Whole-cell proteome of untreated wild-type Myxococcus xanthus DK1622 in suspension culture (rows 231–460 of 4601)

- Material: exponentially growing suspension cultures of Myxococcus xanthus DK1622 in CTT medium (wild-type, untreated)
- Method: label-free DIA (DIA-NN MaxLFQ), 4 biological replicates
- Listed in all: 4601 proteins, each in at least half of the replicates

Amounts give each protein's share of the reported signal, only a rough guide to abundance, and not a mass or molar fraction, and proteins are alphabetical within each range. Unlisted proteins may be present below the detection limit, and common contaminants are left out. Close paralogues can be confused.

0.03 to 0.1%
{"gene name": "accC", "protein name": "Acetyl-CoA carboxylase, biotin carboxylase"}
{"gene name": "accD", "protein name": "Acetyl-coenzyme A carboxylase carboxyl transferase subunit beta"}
{"gene name": "acdA", "protein name": "Acyl-CoA dehydrogenase"}
{"gene name": "acpP", "protein name": "Acyl carrier protein"}
{"gene name": "add", "protein name": "Adenosine deaminase"}
{"gene name": "aglT", "protein name": "Adventurous gliding motility protein AglT"}
{"gene name": "agmO", "protein name": "Adventurous gliding motility protein AgmO"}
{"gene name": "algC", "protein name": "Phosphomannomutase/phosphoglucomutase"}
{"gene name": "argD", "protein name": "Acetylornithine aminotransferase"}
{"gene name": "aroF", "protein name": "Phospho-2-dehydro-3-deoxyheptonate aldolase"}
{"gene name": "atpE", "protein name": "ATP synthase F0, C subunit"}
{"gene name": "bacN", "protein name": "Bactofilin BacN"}
{"gene name": "bacO", "protein name": "Bactofilin BacO"}
{"gene name": "bioB", "protein name": "Biotin synthase"}
{"gene name": "carA", "protein name": "Carbamoyl-phosphate synthase small chain"}
{"gene name": "carB", "protein name": "Carbamoyl phosphate synthase large chain"}
{"gene name": "cglB", "protein name": "Adventurous gliding motility protein CglB"}
{"gene name": "clpP2", "protein name": "ATP-dependent Clp protease proteolytic subunit 2"}
{"gene name": "coxC", "protein name": "Cytochrome c oxidase, subunit III"}
{"gene name": "cspB", "protein name": "Cold-shock protein CspB"}
{"gene name": "cspD", "protein name": "Cold-shock protein CspD"}
{"gene name": "difD", "protein name": "Fibril biogenesis regulator DifD"}
{"gene name": "dnaN", "protein name": "DNA polymerase III subunit beta"}
{"gene name": "fabD", "protein name": "Malonyl CoA-acyl carrier protein transacylase"}
{"gene name": "frzCD", "protein name": "Frizzy aggregation protein FrzCD"}
{"gene name": "fumB", "protein name": "Fumarate hydratase, class I"}
{"gene name": "galE", "protein name": "UDP-glucose 4-epimerase"}
{"gene name": "galU", "protein name": "UTP--glucose-1-phosphate uridylyltransferase"}
{"gene name": "gmd", "protein name": "GDP-mannose 4,6-dehydratase"}
{"gene name": "gspD", "protein name": "General secretion pathway protein D"}
{"gene name": "guaA", "protein name": "GMP synthase [glutamine-hydrolyzing]"}
{"gene name": "gyrB", "protein name": "DNA gyrase subunit B"}
{"gene name": "hemB", "protein name": "Delta-aminolevulinic acid dehydratase"}
{"gene name": "hemL", "protein name": "Glutamate-1-semialdehyde 2,1-aminomutase"}
{"gene name": "hppA", "protein name": "Putative K(+)-stimulated pyrophosphate-energized sodium pump"}
{"gene name": "hutH", "protein name": "Histidine ammonia-lyase"}
{"gene name": "infB", "protein name": "Translation initiation factor IF-2"}
{"gene name": "kamD", "protein name": "D-lysine 5,6-aminomutase, alpha subunit"}
{"gene name": "kdsA", "protein name": "2-dehydro-3-deoxyphosphooctonate aldolase"}
{"gene name": "metG", "protein name": "Methionine--tRNA ligase"}
{"gene name": "mglA", "protein name": "Mutual gliding-motility protein MglA"}
{"gene name": "mreB", "protein name": "Rod shape-determining protein MreB"}
{"gene name": "mutA", "protein name": "Methylmalonyl-CoA mutase, beta subunit"}
{"gene name": "MXAN_0199", "protein name": "Rhodanese domain protein"}
{"gene name": "MXAN_0213", "protein name": "Transcriptional regulator, AsnC family"}
{"gene name": "MXAN_0235", "protein name": "Putative lipoprotein"}
{"gene name": "MXAN_0255", "protein name": "Peptidase homolog, M20 family"}
{"gene name": "MXAN_0256", "protein name": "Aminotransferase, class V"}
{"gene name": "MXAN_0421", "protein name": "LOR/SDH bifunctional enzyme conserved domain-containing protein"}
{"gene name": "MXAN_0454", "protein name": "Uncharacterized protein"}
{"gene name": "MXAN_0457", "protein name": "Putative sigma 54 modulation protein"}
{"gene name": "MXAN_0533", "protein name": "NAD dependent epimerase/dehydratase family"}
{"gene name": "MXAN_0659", "protein name": "Putative lipoprotein"}
{"gene name": "MXAN_0791", "protein name": "Peptidase, M16 (Pitrilysin) family"}
{"gene name": "MXAN_0792", "protein name": "Peptidase, M16 (Pitrilysin) family"}
{"gene name": "MXAN_0853", "protein name": "Putative 3-oxoacyl-(Acyl-carrier-protein) synthase"}
{"gene name": "MXAN_0855", "protein name": "Putative chemotaxis protein MotB"}
{"gene name": "MXAN_0864", "protein name": "Glutathione S-transferase domain protein"}
{"gene name": "MXAN_0915", "protein name": "Oxidoreductase, short chain dehydrogenase/reductase family"}
{"gene name": "MXAN_0962", "protein name": "Putative lipoprotein"}
{"gene name": "MXAN_1048", "protein name": "UDP-glucose 6-dehydrogenase"}
{"gene name": "MXAN_1082", "protein name": "NADH dehydrogenase I, L subunit"}
{"gene name": "MXAN_1085", "protein name": "NADH dehydrogenase I, F subunit"}
{"gene name": "MXAN_1086", "protein name": "NADH dehydrogenase I, E subunit"}
{"gene name": "MXAN_1093", "protein name": "DNA-binding response regulator"}
{"gene name": "MXAN_1176", "protein name": "Peptidyl-prolyl cis-trans isomerase"}
{"gene name": "MXAN_1197", "protein name": "Peptidase, M1 (Aminopeptidase N) family"}
{"gene name": "MXAN_1319", "protein name": "Hemin ABC transporter, periplasmic hemin-binding protein"}
{"gene name": "MXAN_1416", "protein name": "NAD-dependent epimerase/dehydratase family protein"}
{"gene name": "MXAN_1447", "protein name": "Biopolymer transport protein, ExbD/TolR family"}
{"gene name": "MXAN_1453", "protein name": "Uncharacterized protein"}
{"gene name": "MXAN_1461", "protein name": "Transcription factor zinc-finger domain-containing protein"}
{"gene name": "MXAN_1539", "protein name": "Putative lipoprotein"}
{"gene name": "MXAN_1562", "protein name": "Dps family protein"}
{"gene name": "MXAN_1744", "protein name": "Lipoxygenase family protein"}
{"gene name": "MXAN_2023", "protein name": "BolA/YrbA family protein"}
{"gene name": "MXAN_2041", "protein name": "Putative cystathionine beta-synthase"}
{"gene name": "MXAN_2042", "protein name": "Phosphotransferase"}
{"gene name": "MXAN_2208", "protein name": "DUF2147 domain-containing protein"}
{"gene name": "MXAN_2261", "protein name": "B12 binding domain/ArgK/methylmalonyl-CoA mutase family protein"}
{"gene name": "MXAN_2430", "protein name": "ABC transporter, ATP-binding protein"}
{"gene name": "MXAN_2435", "protein name": "TPR domain protein"}
{"gene name": "MXAN_2457", "protein name": "Uncharacterized protein"}
{"gene name": "MXAN_2462", "protein name": "Uncharacterized protein"}
{"gene name": "MXAN_2466", "protein name": "Outer membrane protein beta-barrel domain-containing protein"}
{"gene name": "MXAN_2498", "protein name": "Dipeptidyl-peptidase"}
{"gene name": "MXAN_2541", "protein name": "Tetratricopeptide repeat protein"}
{"gene name": "MXAN_2589", "protein name": "HesB/YadR/YfhF family protein"}
{"gene name": "MXAN_2644", "protein name": "Peptidylprolyl isomerase"}
{"gene name": "MXAN_2661", "protein name": "5'-nucleotidase family protein"}
{"gene name": "MXAN_2718", "protein name": "DUF883 domain-containing protein"}
{"gene name": "MXAN_2719", "protein name": "Uncharacterized protein"}
{"gene name": "MXAN_2808", "protein name": "OB-fold nucleic acid binding domain protein"}
{"gene name": "MXAN_2906", "protein name": "Penicillin acylase family protein"}
{"gene name": "MXAN_2963", "protein name": "SCP-2 sterol transfer family protein"}
{"gene name": "MXAN_3001", "protein name": "LysM domain protein"}
{"gene name": "MXAN_3062", "protein name": "Thiol:disulfide interchange protein DsbD N-terminal domain-containing protein"}
{"gene name": "MXAN_3291", "protein name": "Conserved domain protein"}
{"gene name": "MXAN_3386", "protein name": "Putative aspartate aminotransferase"}
{"gene name": "MXAN_3453", "protein name": "Methyl-accepting chemotaxis protein (MCP) signaling domain"}
{"gene name": "MXAN_3488", "protein name": "Putative antibiotic biosynthesis protein"}
{"gene name": "MXAN_3553", "protein name": "Porin"}
{"gene name": "MXAN_3559", "protein name": "Ribosomal protein S1 family protein"}
{"gene name": "MXAN_3581", "protein name": "Peptidyl-dipeptidase A"}
{"gene name": "MXAN_3639", "protein name": "Iron-chelator utilization protein"}
{"gene name": "MXAN_3698", "protein name": "Putative lipoprotein"}
{"gene name": "MXAN_3699", "protein name": "Putative regulatory protein, FmdB family"}
{"gene name": "MXAN_3701", "protein name": "Uncharacterized protein"}
{"gene name": "MXAN_3748", "protein name": "Aminotransferase, class II"}
{"gene name": "MXAN_3759", "protein name": "Carboxyl transferase domain protein"}
{"gene name": "MXAN_3767", "protein name": "Uncharacterized protein"}
{"gene name": "MXAN_3790", "protein name": "3-oxoacid CoA-transferase family, subunit A"}
{"gene name": "MXAN_3803", "protein name": "ATP-binding protein, Mrp/Nbp35 family"}
{"gene name": "MXAN_3962", "protein name": "Pyridine nucleotide-disulphide oxidoreductase"}
{"gene name": "MXAN_3963", "protein name": "Sarcosine oxidase, beta subunit family protein"}
{"gene name": "MXAN_4024", "protein name": "Uncharacterized protein"}
{"gene name": "MXAN_4085", "protein name": "Peptidyl-prolyl cis-trans isomerase"}
{"gene name": "MXAN_4137", "protein name": "Polyhydroxyalkanoic acid system protein"}
{"gene name": "MXAN_4157", "protein name": "Uncharacterized protein"}
{"gene name": "MXAN_4208", "protein name": "Tetratricopeptide repeat protein"}
{"gene name": "MXAN_4211", "protein name": "Uncharacterized protein"}
{"gene name": "MXAN_4293", "protein name": "Uncharacterized protein"}
{"gene name": "MXAN_4361", "protein name": "TIGR04563 family protein"}
{"gene name": "MXAN_4391", "protein name": "L-erythro-3,5-diaminohexanoate dehydrogenase N-terminal domain-containing protein"}
{"gene name": "MXAN_4454", "protein name": "Putative cyclase/dehydrase"}
{"gene name": "MXAN_4586", "protein name": "ABC transporter, ATP-binding protein"}
{"gene name": "MXAN_4652", "protein name": "Putative Flp pilus assembly protein CpaB"}
{"gene name": "MXAN_4673", "protein name": "MaoC domain protein"}
{"gene name": "MXAN_4699", "protein name": "Putative L-lysine 2,3-aminomutase"}
{"gene name": "MXAN_4808", "protein name": "Type VI secretion protein"}
{"gene name": "MXAN_4864", "protein name": "DEAD/DEAH box helicase"}
{"gene name": "MXAN_4867", "protein name": "FHA domain/TonB domain protein"}
{"gene name": "MXAN_4896", "protein name": "Glutaredoxin, GrxC family"}
{"gene name": "MXAN_5024", "protein name": "Conserved domain protein"}
{"gene name": "MXAN_5025", "protein name": "Imelysin-like domain-containing protein"}
{"gene name": "MXAN_5088", "protein name": "Uncharacterized protein"}
{"gene name": "MXAN_5135", "protein name": "Acetyl-CoA acetyltransferase family protein"}
{"gene name": "MXAN_5297", "protein name": "Putative lipoprotein"}
{"gene name": "MXAN_5315", "protein name": "Putative lipoprotein"}
{"gene name": "MXAN_5319", "protein name": "Tetratricopeptide repeat protein"}
{"gene name": "MXAN_5338", "protein name": "Putative phosphohistidine phosphatase SixA"}
{"gene name": "MXAN_5592", "protein name": "DNA-binding response regulator"}
{"gene name": "MXAN_5623", "protein name": "Peptidase M54"}
{"gene name": "MXAN_5640", "protein name": "Ribonuclease, Rne/Rng family"}
{"gene name": "MXAN_5684", "protein name": "Putative lipoprotein"}
{"gene name": "MXAN_5686", "protein name": "Outer membrane protein beta-barrel domain-containing protein"}
{"gene name": "MXAN_5707", "protein name": "PilZ domain-containing protein"}
{"gene name": "MXAN_5717", "protein name": "Putative phosphoglucomutase/phosphomannomutase"}
{"gene name": "MXAN_5724", "protein name": "Conserved domain protein"}
{"gene name": "MXAN_5806", "protein name": "Putative glutamate-cysteine ligase"}
{"gene name": "MXAN_5838", "protein name": "Oxidoreductase, short chain dehydrogenase/reductase family"}
{"gene name": "MXAN_5855", "protein name": "Porin"}
{"gene name": "MXAN_5913", "protein name": "Pentapeptide repeat protein"}
{"gene name": "MXAN_5931", "protein name": "TIGR04551 family protein"}
{"gene name": "MXAN_5933", "protein name": "Peptidase, M48 (Ste24 endopeptidase) family"}
{"gene name": "MXAN_5952", "protein name": "Putative acetyltransferase"}
{"gene name": "MXAN_6000", "protein name": "Iron compound ABC transporter, periplasmic iron compound-binding protein"}
{"gene name": "MXAN_6033", "protein name": "Putative chemotaxis protein CheY"}
{"gene name": "MXAN_6034", "protein name": "Enoyl-[acyl-carrier-protein] reductase"}
{"gene name": "MXAN_6050", "protein name": "Conserved domain protein"}
{"gene name": "MXAN_6081", "protein name": "Iron ABC transporter"}
{"gene name": "MXAN_6090", "protein name": "DUF481 domain-containing protein"}
{"gene name": "MXAN_6185", "protein name": "Lipoprotein"}
{"gene name": "MXAN_6225", "protein name": "Putative lipoprotein"}
{"gene name": "MXAN_6249", "protein name": "Cyclic nucleotide-binding domain protein"}
{"gene name": "MXAN_6482", "protein name": "Oxidoreductase, aldo/keto reductase family"}
{"gene name": "MXAN_6501", "protein name": "Mannose-1-phosphate guanylyltransferase"}
{"gene name": "MXAN_6521", "protein name": "Putative lipoprotein"}
{"gene name": "MXAN_6564", "protein name": "Nucleotide-binding protein MXAN_6564"}
{"gene name": "MXAN_6665", "protein name": "Putative branched chain amino acid ABC transporter, periplasmic amino acid-binding protein"}
{"gene name": "MXAN_6755", "protein name": "4-vinyl reductase 4VR domain-containing protein"}
{"gene name": "MXAN_6779", "protein name": "Putative 2,3,4,5-tetrahydropyridine-2-carboxylate N-succinyltransferase"}
{"gene name": "MXAN_6822", "protein name": "Peptidase, M1 (Aminopeptidase N) family"}
{"gene name": "MXAN_6911", "protein name": "TonB-dependent receptor"}
{"gene name": "MXAN_6976", "protein name": "Transporter"}
{"gene name": "MXAN_6978", "protein name": "Putative lipoprotein"}
{"gene name": "MXAN_7037", "protein name": "Putative chemotaxis MotB protein"}
{"gene name": "MXAN_7089", "protein name": "Putative lipoprotein"}
{"gene name": "MXAN_7094", "protein name": "S-(hydroxymethyl)glutathione dehydrogenase"}
{"gene name": "MXAN_7104", "protein name": "Peptidase, M3 (Thimet oligopeptidase) family"}
{"gene name": "MXAN_7157", "protein name": "Enoyl-CoA hydratase/isomerase family protein"}
{"gene name": "MXAN_7189", "protein name": "Nicotinamidase"}
{"gene name": "MXAN_7193", "protein name": "DAGKc domain-containing protein"}
{"gene name": "MXAN_7311", "protein name": "Putative acyl-CoA dehydrogenase"}
{"gene name": "MXAN_7332", "protein name": "Putative lipoprotein"}
{"gene name": "MXAN_7353", "protein name": "Putative beta-ketoacyl-acyl carrier protein synthase"}
{"gene name": "MXAN_7355", "protein name": "Vegetative protein"}
{"gene name": "MXAN_7436", "protein name": "Outer membrane efflux protein"}
{"gene name": "MXAN_7437", "protein name": "Heavy metal efflux pump, CzcA family"}
{"gene name": "MXAN_7438", "protein name": "Putative cobalt-zinc-cadmium resistance protein"}
{"gene name": "nuoB", "protein name": "NADH-quinone oxidoreductase subunit B"}
{"gene name": "nuoC", "protein name": "NADH-quinone oxidoreductase subunit C"}
{"gene name": "nuoH", "protein name": "NADH-quinone oxidoreductase subunit H"}
{"gene name": "nuoI", "protein name": "NADH-quinone oxidoreductase subunit I"}
{"gene name": "nuoN", "protein name": "NADH-quinone oxidoreductase subunit N"}
{"gene name": "nusA", "protein name": "Transcription termination/antitermination protein NusA"}
{"gene name": "nusG", "protein name": "Transcription termination/antitermination protein NusG"}
{"gene name": "pccA", "protein name": "Propionyl-CoA carboxylase, alpha subunit"}
{"gene name": "pdp", "protein name": "Pyrimidine-nucleoside phosphorylase"}
{"gene name": "pepP", "protein name": "Xaa-Pro aminopeptidase"}
{"gene name": "pilB", "protein name": "Type IV pilus assembly ATPase PilB"}
{"gene name": "ppa", "protein name": "Inorganic pyrophosphatase"}
{"gene name": "proS", "protein name": "Proline--tRNA ligase"}
{"gene name": "prs", "protein name": "Ribose-phosphate pyrophosphokinase"}
{"gene name": "purK", "protein name": "N5-carboxyaminoimidazole ribonucleotide synthase"}
{"gene name": "pyk", "protein name": "Pyruvate kinase"}
{"gene name": "ribE", "protein name": "Riboflavin synthase, alpha subunit"}
{"gene name": "rph", "protein name": "Ribonuclease PH"}
{"gene name": "rplV", "protein name": "Large ribosomal subunit protein uL22"}
{"gene name": "rpmI", "protein name": "Large ribosomal subunit protein bL35"}
{"gene name": "rpoZ", "protein name": "DNA-directed RNA polymerase subunit omega"}
{"gene name": "rpsR", "protein name": "Small ribosomal subunit protein bS18"}
{"gene name": "sdhB", "protein name": "Succinate dehydrogenase, iron-sulfur protein"}
{"gene name": "sdhC", "protein name": "Succinate dehydrogenase cytochrome b558 subunit"}
{"gene name": "secA", "protein name": "Protein translocase subunit SecA"}
{"gene name": "secD", "protein name": "Protein translocase subunit SecD"}
{"gene name": "secF", "protein name": "Protein-export membrane protein SecF"}
{"gene name": "secY", "protein name": "Protein translocase subunit SecY"}
{"gene name": "sodC", "protein name": "Superoxide dismutase"}
{"gene name": "speA", "protein name": "Biosynthetic arginine decarboxylase"}
{"gene name": "ssb", "protein name": "Single-stranded DNA-binding protein"}
{"gene name": "thiC", "protein name": "Phosphomethylpyrimidine synthase"}
{"gene name": "thiG", "protein name": "Thiazole synthase"}
{"gene name": "tig", "protein name": "Trigger factor"}
{"gene name": "tpiA", "protein name": "Triosephosphate isomerase"}
{"gene name": "trxB", "protein name": "Thioredoxin reductase"}
{"gene name": "typA", "protein name": "GTP-binding protein TypA"}
{"gene name": "vegA", "protein name": "Vegetative protein"}
{"gene name": "yajC", "protein name": "Preprotein translocase, YajC subunit"}
{"gene name": "yfiA", "protein name": "Ribosomal subunit interface protein"}